# Rattus norvegicus Wbp4 (WW domain-binding protein 4)

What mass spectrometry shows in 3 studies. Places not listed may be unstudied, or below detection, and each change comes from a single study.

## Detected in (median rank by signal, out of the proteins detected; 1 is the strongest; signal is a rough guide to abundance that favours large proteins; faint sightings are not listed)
  neurointermediate lobe of pituitary	no. 4400 of 7800 (1 study)
  heart primordium	no. 4600 of 7200 (1 study)
  INS-1E cells	no. 6200 of 10000 (1 study)